# Aedes aegypti 5572023 (VOC domain-containing protein)

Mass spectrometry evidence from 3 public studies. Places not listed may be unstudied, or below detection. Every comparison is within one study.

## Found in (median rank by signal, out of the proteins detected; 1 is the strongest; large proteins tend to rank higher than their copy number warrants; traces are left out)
- midgut; no. 95 of 2900 (1 study)
- adult female; no. 270 of 450 (1 study)
- embryo (Aedes aegypti with Wolbachia pipientis); no. 600 of 1000 (1 study)
- larva; no. 550 of 860 (1 study)
- testis (Aedes aegypti with Wolbachia pipientis); no. 1400 of 2400 (1 study)